== Streptococcus pneumoniae strain 4559 proteome: galactose-containing RPMI versus serum (rows 1–200 of 401) ==

Streptococcus pneumoniae, a Gram-positive cause of pneumonia and sepsis, was grown either in serum, which mimics the bloodstream, or in the chemically defined medium RPMI with 0.5% galactose as the sugar source. Serum cultures were started at a higher density and incubated for 2 h, while RPMI cultures were grown from low density to early exponential phase, so medium and growth history differ together. Whole bacterial cells were lysed and their proteins quantified by SWATH mass spectrometry.

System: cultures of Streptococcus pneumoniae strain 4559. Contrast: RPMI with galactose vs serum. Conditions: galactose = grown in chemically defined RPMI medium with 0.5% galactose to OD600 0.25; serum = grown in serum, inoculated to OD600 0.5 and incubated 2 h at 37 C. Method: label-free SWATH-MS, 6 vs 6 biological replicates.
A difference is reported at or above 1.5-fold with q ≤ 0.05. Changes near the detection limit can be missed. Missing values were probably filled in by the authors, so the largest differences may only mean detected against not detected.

Of 1040 proteins compared, 203 were higher and 198 lower in “galactose” than in “serum”.

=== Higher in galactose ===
{"Id": "adhE", "Description": "Aldehyde-alcohol dehydrogenase", "Fold change": "19-fold", "Same direction in": "6/6"}
{"Id": "WP_000805601.1", "Description": "5-(carboxyamino)imidazole ribonucleotide mutase", "Fold change": "9-fold", "Same direction in": "6/6"}
{"Id": "WP_000845290.1", "Description": "formate--tetrahydrofolate ligase", "Fold change": "7.3-fold", "Same direction in": "6/6"}
{"Id": "WP_000047000.1", "Description": "galactokinase", "Fold change": "7.2-fold", "Same direction in": "6/6"}
{"Id": "WP_000257841.1", "Description": "acyl carrier protein", "Fold change": "7-fold", "Same direction in": "6/6"}
{"Id": "WP_000748875.1", "Description": "peptide ABC transporter substrate-binding protein", "Fold change": "6.8-fold", "Same direction in": "6/6"}
{"Id": "galT", "Description": "Galactose-1-phosphate uridylyltransferase", "Fold change": "6.5-fold", "Same direction in": "6/6"}
{"Id": "WP_000029272.1", "Description": "galactose-6-phosphate isomerase subunit LacA", "Fold change": "5.8-fold", "Same direction in": "6/6"}
{"Id": "WP_000121618.1", "Description": "4-hydroxy-tetrahydrodipicolinate synthase", "Fold change": "5.7-fold", "Same direction in": "6/6"}
{"Id": "WP_000616545.1", "Description": "50S ribosomal protein L14", "Fold change": "5.7-fold", "Same direction in": "6/6"}
{"Id": "WP_001813554.1", "Description": "hypothetical protein", "Fold change": "5.4-fold", "Same direction in": "6/6"}
{"Id": "WP_000542472.1", "Description": "aspartate-semialdehyde dehydrogenase", "Fold change": "5.4-fold", "Same direction in": "6/6"}
{"Id": "ilvC", "Description": "Ketol-acid reductoisomerase (NADP(+))", "Fold change": "5-fold", "Same direction in": "6/6"}
{"Id": "WP_001156541.1", "Description": "UDP-glucose 4-epimerase GalE", "Fold change": "5-fold", "Same direction in": "6/6"}
{"Id": "WP_000766087.1", "Description": "50S ribosomal protein L15", "Fold change": "4.9-fold", "Same direction in": "6/6"}
{"Id": "WP_001284513.1", "Description": "30S ribosomal protein S10", "Fold change": "4.8-fold", "Same direction in": "6/6"}
{"Id": "WP_001288289.1", "Description": "pyruvate formate lyase-activating protein", "Fold change": "4.8-fold", "Same direction in": "6/6"}
{"Id": "WP_000861662.1", "Description": "UDP-N-acetylglucosamine--LPS N-acetylglucosamine transferase", "Fold change": "4.6-fold", "Same direction in": "6/6"}
{"Id": "WP_001808467.1", "Description": "cell division regulator GpsB", "Fold change": "4.6-fold", "Same direction in": "6/6"}
{"Id": "WP_000338733.1", "Description": "PTS galactitol transporter subunit IIC", "Fold change": "4.4-fold", "Same direction in": "6/6"}
{"Id": "xpt", "Description": "Xanthine phosphoribosyltransferase", "Fold change": "4.2-fold", "Same direction in": "6/6"}
{"Id": "psaA", "Description": "Manganese ABC transporter substrate-binding lipoprotein PsaA", "Fold change": "4.2-fold", "Same direction in": "6/6"}
{"Id": "WP_012386583.1", "Description": "phosphoribosylaminoimidazolesuccinocarboxamide synthase", "Fold change": "4-fold", "Same direction in": "6/6"}
{"Id": "WP_000158722.1", "Description": "cysteine hydrolase", "Fold change": "4-fold", "Same direction in": "6/6"}
{"Id": "WP_000024543.1", "Description": "50S ribosomal protein L4", "Fold change": "3.9-fold", "Same direction in": "6/6"}
{"Id": "WP_000590563.1", "Description": "PTS sugar transporter subunit IIB", "Fold change": "3.9-fold", "Same direction in": "6/6"}
{"Id": "WP_000256028.1", "Description": "thiol peroxidase", "Fold change": "3.9-fold", "Same direction in": "6/6"}
{"Id": "WP_001216910.1", "Description": "galactose-6-phosphate isomerase subunit LacB", "Fold change": "3.8-fold", "Same direction in": "6/6"}
{"Id": "WP_000699369.1", "Description": "pyroglutamyl-peptidase I", "Fold change": "3.7-fold", "Same direction in": "6/6"}
{"Id": "WP_000759185.1", "Description": "amino acid ABC transporter substrate-binding protein", "Fold change": "3.7-fold", "Same direction in": "6/6"}
{"Id": "WP_001029883.1", "Description": "translation initiation factor IF-1", "Fold change": "3.7-fold", "Same direction in": "6/6"}
{"Id": "WP_000649161.1", "Description": "alcohol dehydrogenase AdhP", "Fold change": "3.6-fold", "Same direction in": "6/6"}
{"Id": "WP_050101952.1", "Description": "TRZ/ATZ family protein", "Fold change": "3.6-fold", "Same direction in": "6/6"}
{"Id": "WP_000348122.1", "Description": "aquaporin family protein", "Fold change": "3.6-fold", "Same direction in": "6/6"}
{"Id": "WP_001030031.1", "Description": "rhodanese-related sulfurtransferase", "Fold change": "3.6-fold", "Same direction in": "6/6"}
{"Id": "WP_000159554.1", "Description": "ABC transporter ATP-binding protein", "Fold change": "3.5-fold", "Same direction in": "6/6"}
{"Id": "WP_000073428.1", "Description": "IMP dehydrogenase", "Fold change": "3.5-fold", "Same direction in": "6/6"}
{"Id": "WP_001843998.1", "Description": "carbonic anhydrase", "Fold change": "3.5-fold", "Same direction in": "6/6"}
{"Id": "WP_000109141.1", "Description": "50S ribosomal protein L21", "Fold change": "3.5-fold", "Same direction in": "5/6"}
{"Id": "WP_000260642.1", "Description": "formate C-acetyltransferase", "Fold change": "3.5-fold", "Same direction in": "6/6"}
{"Id": "WP_000229856.1", "Description": "DNA starvation/stationary phase protection protein", "Fold change": "3.5-fold", "Same direction in": "6/6"}
{"Id": "amiF", "Description": "Oligopeptide transport ATP-binding protein AmiF", "Fold change": "3.5-fold", "Same direction in": "6/6"}
{"Id": "WP_000022815.1", "Description": "phosphopyruvate hydratase", "Fold change": "3.3-fold", "Same direction in": "6/6"}
{"Id": "WP_000219018.1", "Description": "branched-chain amino acid aminotransferase", "Fold change": "3.3-fold", "Same direction in": "6/6"}
{"Id": "WP_000884246.1", "Description": "serine--tRNA ligase", "Fold change": "3.2-fold", "Same direction in": "6/6"}
{"Id": "WP_000002996.1", "Description": "UMP kinase", "Fold change": "3.1-fold", "Same direction in": "6/6"}
{"Id": "WP_000604272.1", "Description": "tagatose-6-phosphate kinase", "Fold change": "3.1-fold", "Same direction in": "6/6"}
{"Id": "WP_000610745.1", "Description": "adenylosuccinate lyase", "Fold change": "3.1-fold", "Same direction in": "6/6"}
{"Id": "WP_000099025.1", "Description": "5-(carboxyamino)imidazole ribonucleotide synthase", "Fold change": "3.1-fold", "Same direction in": "6/6"}
{"Id": "WP_001142141.1", "Description": "SDR family oxidoreductase", "Fold change": "3.1-fold", "Same direction in": "6/6"}
{"Id": "WP_000199540.1", "Description": "NADP-specific glutamate dehydrogenase", "Fold change": "3.1-fold", "Same direction in": "6/6"}
{"Id": "WP_000799053.1", "Description": "NAD(+) kinase", "Fold change": "3-fold", "Same direction in": "6/6"}
{"Id": "WP_000653403.1", "Description": "redox-sensing transcriptional repressor Rex", "Fold change": "3-fold", "Same direction in": "6/6"}
{"Id": "WP_000260666.1", "Description": "type I glyceraldehyde-3-phosphate dehydrogenase", "Fold change": "3-fold", "Same direction in": "6/6"}
{"Id": "WP_000364990.1", "Description": "YneF family protein", "Fold change": "3-fold", "Same direction in": "6/6"}
{"Id": "WP_001284128.1", "Description": "phosphopantothenoylcysteine decarboxylase", "Fold change": "2.9-fold", "Same direction in": "6/6"}
{"Id": "aroE", "Description": "Shikimate dehydrogenase (NADP(+))", "Fold change": "2.9-fold", "Same direction in": "6/6"}
{"Id": "WP_000782680.1", "Description": "adaptor protein MecA", "Fold change": "2.9-fold", "Same direction in": "6/6"}
{"Id": "WP_001229139.1", "Description": "tagatose-bisphosphate aldolase", "Fold change": "2.8-fold", "Same direction in": "6/6"}
{"Id": "WP_000742232.1", "Description": "peptide ABC transporter substrate-binding protein", "Fold change": "2.8-fold", "Same direction in": "6/6"}
{"Id": "WP_000259249.1", "Description": "glutaredoxin-like protein NrdH", "Fold change": "2.8-fold", "Same direction in": "6/6"}
{"Id": "WP_001244305.1", "Description": "lantibiotic biosynthesis protein", "Fold change": "2.8-fold", "Same direction in": "6/6"}
{"Id": "WP_000048055.1", "Description": "30S ribosomal protein S21", "Fold change": "2.8-fold", "Same direction in": "5/6"}
{"Id": "WP_001196961.1", "Description": "50S ribosomal protein L7/L12", "Fold change": "2.7-fold", "Same direction in": "6/6"}
{"Id": "WP_001085675.1", "Description": "50S ribosomal protein L1", "Fold change": "2.7-fold", "Same direction in": "6/6"}
{"Id": "WP_000188505.1", "Description": "metal-dependent transcriptional regulator", "Fold change": "2.7-fold", "Same direction in": "6/6"}
{"Id": "WP_001096743.1", "Description": "phosphoglycerate kinase", "Fold change": "2.7-fold", "Same direction in": "6/6"}
{"Id": "WP_000568745.1", "Description": "DUF4982 domain-containing protein", "Fold change": "2.7-fold", "Same direction in": "6/6"}
{"Id": "WP_001808720.1", "Description": "DNA-directed RNA polymerase subunit delta", "Fold change": "2.7-fold", "Same direction in": "6/6"}
{"Id": "WP_001813565.1", "Description": "3-phosphoshikimate 1-carboxyvinyltransferase", "Fold change": "2.7-fold", "Same direction in": "6/6"}
{"Id": "WP_000892185.1", "Description": "hypoxanthine phosphoribosyltransferase", "Fold change": "2.7-fold", "Same direction in": "6/6"}
{"Id": "WP_000167081.1", "Description": "bifunctional phosphoribosylaminoimidazolecarboxamide formyltransferase/IMP cyclohydrolase", "Fold change": "2.7-fold", "Same direction in": "6/6"}
{"Id": "WP_000747993.1", "Description": "aspartate--ammonia ligase", "Fold change": "2.7-fold", "Same direction in": "6/6"}
{"Id": "WP_000940730.1", "Description": "GTP-sensing pleiotropic transcriptional regulator CodY", "Fold change": "2.6-fold", "Same direction in": "6/6"}
{"Id": "SPP_0289", "Description": "UPF0210 protein SPP_0289", "Fold change": "2.6-fold", "Same direction in": "6/6"}
{"Id": "WP_000068050.1", "Description": "F0F1 ATP synthase subunit epsilon", "Fold change": "2.6-fold", "Same direction in": "6/6"}
{"Id": "WP_000088777.1", "Description": "saccharopine dehydrogenase family protein", "Fold change": "2.6-fold", "Same direction in": "6/6"}
{"Id": "WP_012386762.1", "Description": "PTS sugar transporter subunit IIA", "Fold change": "2.6-fold", "Same direction in": "6/6"}
{"Id": "guaA", "Description": "GMP synthase [glutamine-hydrolyzing]", "Fold change": "2.6-fold", "Same direction in": "6/6"}
{"Id": "WP_000054797.1", "Description": "LPXTG cell wall anchor domain-containing protein", "Fold change": "2.6-fold", "Same direction in": "6/6"}
{"Id": "WP_000764364.1", "Description": "carboxynorspermidine decarboxylase", "Fold change": "2.6-fold", "Same direction in": "6/6"}
{"Id": "WP_000946463.1", "Description": "phosphate signaling complex protein PhoU", "Fold change": "2.6-fold", "Same direction in": "6/6"}
{"Id": "WP_000268761.1", "Description": "30S ribosomal protein S16", "Fold change": "2.6-fold", "Same direction in": "6/6"}
{"Id": "WP_001001621.1", "Description": "30S ribosomal protein S1", "Fold change": "2.6-fold", "Same direction in": "6/6"}
{"Id": "WP_000040907.1", "Description": "aminopeptidase P family protein", "Fold change": "2.5-fold", "Same direction in": "6/6"}
{"Id": "WP_000216377.1", "Description": "homoserine dehydrogenase", "Fold change": "2.5-fold", "Same direction in": "6/6"}
{"Id": "WP_001142507.1", "Description": "polysaccharide biosynthesis tyrosine autokinase CpsD", "Fold change": "2.5-fold", "Same direction in": "6/6"}
{"Id": "WP_000204727.1", "Description": "L-lactate dehydrogenase", "Fold change": "2.5-fold", "Same direction in": "6/6"}
{"Id": "WP_000140849.1", "Description": "NADPH-dependent oxidoreductase", "Fold change": "2.4-fold", "Same direction in": "6/6"}
{"Id": "WP_000619143.1", "Description": "metal ABC transporter ATP-binding protein", "Fold change": "2.4-fold", "Same direction in": "6/6"}
{"Id": "WP_001044624.1", "Description": "50S ribosomal protein L13", "Fold change": "2.4-fold", "Same direction in": "6/6"}
{"Id": "WP_012386624.1", "Description": "50S ribosomal protein L30", "Fold change": "2.4-fold", "Same direction in": "6/6"}
{"Id": "WP_001003001.1", "Description": "ribosome silencing factor", "Fold change": "2.3-fold", "Same direction in": "6/6"}
{"Id": "gmk", "Description": "Guanylate kinase", "Fold change": "2.3-fold", "Same direction in": "6/6"}
{"Id": "WP_000772184.1", "Description": "phosphoribosylamine--glycine ligase", "Fold change": "2.3-fold", "Same direction in": "6/6"}
{"Id": "licC", "Description": "Choline-phosphate cytidylyltransferase", "Fold change": "2.3-fold", "Same direction in": "6/6"}
{"Id": "WP_001040724.1", "Description": "elongation factor Tu", "Fold change": "2.3-fold", "Same direction in": "6/6"}
{"Id": "WP_000842560.1", "Description": "peptide ABC transporter substrate-binding protein", "Fold change": "2.3-fold", "Same direction in": "6/6"}
{"Id": "ply", "Description": "Pneumolysin", "Fold change": "2.3-fold", "Same direction in": "6/6"}
{"Id": "WP_000465397.1", "Description": "preprotein translocase subunit SecY", "Fold change": "2.2-fold", "Same direction in": "6/6"}

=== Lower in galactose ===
{"Gene or accession": "WP_001135651.1", "Description": "N-acetylmannosamine-6-phosphate 2-epimerase", "Fold change": "14-fold", "Same direction in": "6/6"}
{"Gene or accession": "WP_127820913.1", "Description": "YSIRK-type signal peptide-containing protein", "Fold change": "11-fold", "Same direction in": "6/6"}
{"Gene or accession": "WP_000013420.1", "Description": "carbamate kinase", "Fold change": "9.8-fold", "Same direction in": "6/6"}
{"Gene or accession": "WP_000395924.1", "Description": "type 1 glycerol-3-phosphate oxidase", "Fold change": "9-fold", "Same direction in": "6/6"}
{"Gene or accession": "WP_000590733.1", "Description": "ABC-F family ATP-binding cassette domain-containing protein", "Fold change": "8.2-fold", "Same direction in": "5/6"}
{"Gene or accession": "WP_000672121.1", "Description": "carbohydrate ABC transporter substrate-binding protein", "Fold change": "7.6-fold", "Same direction in": "6/6"}
{"Gene or accession": "WP_000241719.1", "Description": "Gfo/Idh/MocA family oxidoreductase", "Fold change": "7.3-fold", "Same direction in": "6/6"}
{"Gene or accession": "WP_000109957.1", "Description": "CsbD family protein", "Fold change": "7.3-fold", "Same direction in": "6/6"}
{"Gene or accession": "WP_000864619.1", "Description": "glucosamine-6-phosphate deaminase", "Fold change": "7.2-fold", "Same direction in": "6/6"}
{"Gene or accession": "WP_000679924.1", "Description": "family 20 glycosylhydrolase", "Fold change": "6.9-fold", "Same direction in": "6/6"}
{"Gene or accession": "WP_000280537.1", "Description": "helix-turn-helix domain-containing protein", "Fold change": "6.8-fold", "Same direction in": "6/6"}
{"Gene or accession": "WP_127820916.1", "Description": "extracellular solute-binding protein", "Fold change": "6.4-fold", "Same direction in": "6/6"}
{"Gene or accession": "WP_001232816.1", "Description": "LPXTG-anchored pullulanase SpuA", "Fold change": "6.4-fold", "Same direction in": "6/6"}
{"Gene or accession": "SP_0092", "Description": "Carbohydrate ABC transporter substrate-binding protein", "Fold change": "6.2-fold", "Same direction in": "6/6"}
{"Gene or accession": "WP_050197950.1", "Description": "N-acetylmuramoyl-L-alanine amidase family protein", "Fold change": "6-fold", "Same direction in": "6/6"}
{"Gene or accession": "WP_000697295.1", "Description": "glycogen synthase GlgA", "Fold change": "6-fold", "Same direction in": "6/6"}
{"Gene or accession": "WP_000078473.1", "Description": "N-acetylmannosamine-6-phosphate 2-epimerase", "Fold change": "5.9-fold", "Same direction in": "6/6"}
{"Gene or accession": "WP_000795204.1", "Description": "YSIRK-type signal peptide-containing protein", "Fold change": "5.7-fold", "Same direction in": "6/6"}
{"Gene or accession": "WP_000094623.1", "Description": "arginine deiminase", "Fold change": "5.7-fold", "Same direction in": "6/6"}
{"Gene or accession": "WP_000285698.1", "Description": "transcription antiterminator", "Fold change": "5.6-fold", "Same direction in": "6/6"}
{"Gene or accession": "WP_000076776.1", "Description": "glycerol kinase GlpK", "Fold change": "5.2-fold", "Same direction in": "6/6"}
{"Gene or accession": "WP_001152992.1", "Description": "DNA gyrase subunit A", "Fold change": "5.1-fold", "Same direction in": "6/6"}
{"Gene or accession": "WP_001140412.1", "Description": "RidA family protein", "Fold change": "4.9-fold", "Same direction in": "6/6"}
{"Gene or accession": "WP_000912476.1", "Description": "PTS sugar transporter subunit IIB", "Fold change": "4.8-fold", "Same direction in": "6/6"}
{"Gene or accession": "WP_000881171.1", "Description": "Nif3-like dinuclear metal center hexameric protein", "Fold change": "4.7-fold", "Same direction in": "6/6"}
{"Gene or accession": "WP_000687070.1", "Description": "glucose-1-phosphate adenylyltransferase subunit GlgD", "Fold change": "4.7-fold", "Same direction in": "6/6"}
{"Gene or accession": "tmcAL", "Description": "tRNA(Met) cytidine acetate ligase", "Fold change": "4.5-fold", "Same direction in": "6/6"}
{"Gene or accession": "WP_001002570.1", "Description": "ABC transporter ATP-binding protein", "Fold change": "4.4-fold", "Same direction in": "6/6"}
{"Gene or accession": "WP_000076479.1", "Description": "CoA-binding protein", "Fold change": "4.4-fold", "Same direction in": "6/6"}
{"Gene or accession": "WP_000795130.1", "Description": "acetylxylan esterase", "Fold change": "4.4-fold", "Same direction in": "6/6"}
{"Gene or accession": "glgC", "Description": "Glucose-1-phosphate adenylyltransferase", "Fold change": "4.3-fold", "Same direction in": "6/6"}
{"Gene or accession": "WP_000263078.1", "Description": "glycoside hydrolase family 125 protein", "Fold change": "4.3-fold", "Same direction in": "6/6"}
{"Gene or accession": "WP_000747289.1", "Description": "4-alpha-glucanotransferase", "Fold change": "4.2-fold", "Same direction in": "6/6"}
{"Gene or accession": "WP_000502558.1", "Description": "glycoside hydrolase family 32 protein", "Fold change": "4.1-fold", "Same direction in": "6/6"}
{"Gene or accession": "WP_001134457.1", "Description": "N-acetylglucosamine-6-phosphate deacetylase", "Fold change": "4.1-fold", "Same direction in": "6/6"}
{"Gene or accession": "WP_049778902.1", "Description": "polysaccharide deacetylase family protein", "Fold change": "4-fold", "Same direction in": "6/6"}
{"Gene or accession": "WP_000570244.1", "Description": "DUF4649 family protein", "Fold change": "4-fold", "Same direction in": "6/6"}
{"Gene or accession": "WP_000244451.1", "Description": "endonuclease III", "Fold change": "3.9-fold", "Same direction in": "6/6"}
{"Gene or accession": "WP_000686966.1", "Description": "Sapep family Mn(2+)-dependent dipeptidase", "Fold change": "3.8-fold", "Same direction in": "6/6"}
{"Gene or accession": "WP_000920643.1", "Description": "DeoR/GlpR transcriptional regulator", "Fold change": "3.8-fold", "Same direction in": "6/6"}
{"Gene or accession": "WP_000434643.1", "Description": "thioredoxin", "Fold change": "3.7-fold", "Same direction in": "6/6"}
{"Gene or accession": "WP_001032485.1", "Description": "YSIRK-type signal peptide-containing protein", "Fold change": "3.7-fold", "Same direction in": "6/6"}
{"Gene or accession": "WP_000858246.1", "Description": "siderophore ABC transporter substrate-binding protein", "Fold change": "3.7-fold", "Same direction in": "6/6"}
{"Gene or accession": "WP_000172766.1", "Description": "hypothetical protein", "Fold change": "3.7-fold", "Same direction in": "6/6"}
{"Gene or accession": "WP_000981526.1", "Description": "YbaB/EbfC family nucleoid-associated protein", "Fold change": "3.7-fold", "Same direction in": "6/6"}
{"Gene or accession": "WP_000370271.1", "Description": "1,4-alpha-glucan branching protein GlgB", "Fold change": "3.6-fold", "Same direction in": "6/6"}
{"Gene or accession": "WP_001029580.1", "Description": "thioredoxin", "Fold change": "3.6-fold", "Same direction in": "6/6"}
{"Gene or accession": "WP_001156802.1", "Description": "alpha-glucosidase", "Fold change": "3.5-fold", "Same direction in": "6/6"}
{"Gene or accession": "WP_000747771.1", "Description": "M15 family metallopeptidase", "Fold change": "3.5-fold", "Same direction in": "6/6"}
{"Gene or accession": "WP_000359282.1", "Description": "NCS2 family permease", "Fold change": "3.5-fold", "Same direction in": "6/6"}
{"Gene or accession": "WP_000209199.1", "Description": "glutamyl aminopeptidase", "Fold change": "3.5-fold", "Same direction in": "6/6"}
{"Gene or accession": "WP_000738758.1", "Description": "sugar ABC transporter substrate-binding protein", "Fold change": "3.5-fold", "Same direction in": "6/6"}
{"Gene or accession": "WP_000767195.1", "Description": "DUF1827 family protein", "Fold change": "3.3-fold", "Same direction in": "6/6"}
{"Gene or accession": "WP_000205157.1", "Description": "peptide cleavage/export ABC transporter BlpA", "Fold change": "3.2-fold", "Same direction in": "6/6"}
{"Gene or accession": "WP_000432779.1", "Description": "alpha-mannosidase", "Fold change": "3.2-fold", "Same direction in": "6/6"}
{"Gene or accession": "WP_000185363.1", "Description": "ornithine carbamoyltransferase", "Fold change": "3.2-fold", "Same direction in": "6/6"}
{"Gene or accession": "WP_000221713.1", "Description": "bifunctional hydroxymethylpyrimidine kinase/phosphomethylpyrimidine kinase", "Fold change": "3.2-fold", "Same direction in": "6/6"}
{"Gene or accession": "WP_000156967.1", "Description": "PTS system mannose/fructose/N-acetylgalactosamine-transporter subunit IIB", "Fold change": "3.2-fold", "Same direction in": "6/6"}
{"Gene or accession": "WP_000732436.1", "Description": "bacteriocin-associated integral membrane family protein", "Fold change": "3.1-fold", "Same direction in": "6/6"}
{"Gene or accession": "WP_001061152.1", "Description": "excinuclease ABC subunit UvrC", "Fold change": "3.1-fold", "Same direction in": "6/6"}
{"Gene or accession": "WP_001117401.1", "Description": "4-oxalocrotonate tautomerase", "Fold change": "3.1-fold", "Same direction in": "6/6"}
{"Gene or accession": "WP_000105310.1", "Description": "segregation/condensation protein B", "Fold change": "3.1-fold", "Same direction in": "6/6"}
{"Gene or accession": "WP_001141619.1", "Description": "nucleoid-associated protein", "Fold change": "3-fold", "Same direction in": "6/6"}
{"Gene or accession": "WP_001269466.1", "Description": "aldo/keto reductase family oxidoreductase", "Fold change": "3-fold", "Same direction in": "6/6"}
{"Gene or accession": "WP_000248305.1", "Description": "glycyl radical protein", "Fold change": "3-fold", "Same direction in": "6/6"}
{"Gene or accession": "WP_000771105.1", "Description": "choline-binding protein CbpC", "Fold change": "3-fold", "Same direction in": "6/6"}
{"Gene or accession": "WP_000958925.1", "Description": "FAD-containing oxidoreductase", "Fold change": "3-fold", "Same direction in": "6/6"}
{"Gene or accession": "WP_000639577.1", "Description": "DUF1447 family protein", "Fold change": "3-fold", "Same direction in": "6/6"}
{"Gene or accession": "WP_001209588.1", "Description": "glutathione-disulfide reductase", "Fold change": "3-fold", "Same direction in": "6/6"}
{"Gene or accession": "WP_000752700.1", "Description": "dihydrolipoamide acetyltransferase", "Fold change": "2.9-fold", "Same direction in": "6/6"}
{"Gene or accession": "WP_000171227.1", "Description": "alpha,alpha-phosphotrehalase", "Fold change": "2.9-fold", "Same direction in": "6/6"}
{"Gene or accession": "WP_000105361.1", "Description": "thiamine pyrophosphate-dependent dehydrogenase E1 component subunit alpha", "Fold change": "2.8-fold", "Same direction in": "6/6"}
{"Gene or accession": "WP_000603780.1", "Description": "transketolase, partial", "Fold change": "2.8-fold", "Same direction in": "6/6"}
{"Gene or accession": "WP_000033099.1", "Description": "phosphopentomutase", "Fold change": "2.8-fold", "Same direction in": "6/6"}
{"Gene or accession": "WP_000158452.1", "Description": "accessory Sec system glycosyltransferase GtfA", "Fold change": "2.8-fold", "Same direction in": "6/6"}
{"Gene or accession": "WP_001078331.1", "Description": "PTS lactose/cellobiose transporter subunit IIA", "Fold change": "2.8-fold", "Same direction in": "6/6"}
{"Gene or accession": "WP_000182971.1", "Description": "ABC transporter permease/substrate-binding protein", "Fold change": "2.8-fold", "Same direction in": "6/6"}
{"Gene or accession": "WP_000701427.1", "Description": "PTS fructose transporter subunit IIC", "Fold change": "2.7-fold", "Same direction in": "6/6"}
{"Gene or accession": "WP_001052652.1", "Description": "lactoylglutathione lyase", "Fold change": "2.7-fold", "Same direction in": "6/6"}
{"Gene or accession": "WP_001002347.1", "Description": "hypothetical protein", "Fold change": "2.7-fold", "Same direction in": "6/6"}
{"Gene or accession": "WP_000835715.1", "Description": "energy-coupling factor transporter ATPase", "Fold change": "2.7-fold", "Same direction in": "5/6"}
{"Gene or accession": "WP_001240806.1", "Description": "ATP-binding cassette domain-containing protein", "Fold change": "2.7-fold", "Same direction in": "6/6"}
{"Gene or accession": "WP_000222983.1", "Description": "ROK family protein", "Fold change": "2.7-fold", "Same direction in": "6/6"}
{"Gene or accession": "WP_000359341.1", "Description": "PTS lactose transporter subunit IIBC", "Fold change": "2.7-fold", "Same direction in": "6/6"}
{"Gene or accession": "WP_000725682.1", "Description": "ABC transporter substrate-binding protein", "Fold change": "2.6-fold", "Same direction in": "6/6"}
{"Gene or accession": "WP_001813611.1", "Description": "ABC transporter ATP-binding protein", "Fold change": "2.6-fold", "Same direction in": "6/6"}
{"Gene or accession": "WP_000865691.1", "Description": "tRNA (adenosine(37)-N6)-threonylcarbamoyltransferase complex dimerization subunit type 1 TsaB", "Fold change": "2.6-fold", "Same direction in": "6/6"}
{"Gene or accession": "WP_001282958.1", "Description": "tRNA 2-thiouridine(34) synthase MnmA", "Fold change": "2.6-fold", "Same direction in": "6/6"}
{"Gene or accession": "WP_000120709.1", "Description": "L-lactate oxidase", "Fold change": "2.6-fold", "Same direction in": "6/6"}
{"Gene or accession": "WP_000575207.1", "Description": "ABC transporter ATP-binding protein", "Fold change": "2.6-fold", "Same direction in": "6/6"}
{"Gene or accession": "WP_001162941.1", "Description": "dihydrolipoyl dehydrogenase", "Fold change": "2.5-fold", "Same direction in": "6/6"}
{"Gene or accession": "WP_000119153.1", "Description": "GntR family transcriptional regulator", "Fold change": "2.5-fold", "Same direction in": "6/6"}
{"Gene or accession": "WP_000095478.1", "Description": "extracellular solute-binding protein", "Fold change": "2.5-fold", "Same direction in": "6/6"}
{"Gene or accession": "WP_000640782.1", "Description": "1-phosphofructokinase", "Fold change": "2.5-fold", "Same direction in": "6/6"}
{"Gene or accession": "WP_000998307.1", "Description": "peptide-methionine (R)-S-oxide reductase MsrB", "Fold change": "2.5-fold", "Same direction in": "5/6"}
{"Gene or accession": "WP_001281524.1", "Description": "N-acetylneuraminate lyase", "Fold change": "2.5-fold", "Same direction in": "6/6"}
{"Gene or accession": "WP_000185367.1", "Description": "hypothetical protein", "Fold change": "2.5-fold", "Same direction in": "6/6"}
{"Gene or accession": "WP_000258130.1", "Description": "transcription-repair coupling factor", "Fold change": "2.4-fold", "Same direction in": "6/6"}
{"Gene or accession": "WP_001048153.1", "Description": "signal peptidase I", "Fold change": "2.4-fold", "Same direction in": "6/6"}
{"Gene or accession": "WP_001828347.1", "Description": "glycosyltransferase family 2 protein", "Fold change": "2.4-fold", "Same direction in": "5/6"}

In galactose RPMI the Leloir enzymes (galactokinase, GalT, GalE) and both subunits of galactose-6-phosphate isomerase rise, along with de novo purine synthesis enzymes and several ribosomal proteins. Serum-grown cells instead carry more of the arginine deiminase pathway (arginine deiminase, carbamate kinase), glycerol phosphorylation and oxidation (glycerol kinase, glycerol-3-phosphate oxidase) and amino sugar catabolism (N-acetylmannosamine-6-phosphate epimerase, glucosamine-6-phosphate deaminase). Part of the difference may reflect growth phase rather than medium alone.